**Xrcc4 (X-ray repair cross complementing 4), Rattus norvegicus [A0A8I5Y5Z6]**

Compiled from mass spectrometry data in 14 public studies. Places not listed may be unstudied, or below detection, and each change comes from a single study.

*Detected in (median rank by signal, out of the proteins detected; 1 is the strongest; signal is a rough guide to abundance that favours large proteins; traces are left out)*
- spinal cord; #2200 of 6700 (2 studies, 1900 to 2400)
- primitive heart tube; #2300 of 7100 (1 study)
- neurointermediate lobe of pituitary; #2700 of 7400 (2 studies, 2400 to 3100)
- heart primordium; #3000 of 7200 (1 study)
- INS-1E cells; #4300 of 10000 (1 study)
- cardiomyocytes; #3200 of 5500 (1 study)
- heart; #4100 of 6700 (1 study)
- NR8383 cells; #4000 of 6000 (1 study)
- frontal cortex; #4500 of 6700 (1 study)
- hippocampus; #5200 of 8000 (3 studies, 3500 to 5400)

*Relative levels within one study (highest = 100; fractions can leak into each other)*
- fractions of INS-1E cells: cytoplasm 100, whole 53, membranes 21, nucleus 6

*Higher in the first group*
- angiotumoroid (tumor cells plus microvascular fragments) vs tumor cell spheroid, in angiotumoroids of primary rat breast tumor cells co-cultured with adipose-derived microvascular fragments in low-attachment culture vs spheroids of primary rat breast tumor cells grown in low-attachment culture: 1.6× (n=4)

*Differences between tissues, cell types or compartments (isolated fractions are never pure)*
- membrane fraction vs total lysate, in Rattus norvegicus INS-1E cells: 2.9× lower (n=3)
- nucleus vs total lysate, in Rattus norvegicus INS-1E cells: 8.4× lower (n=3)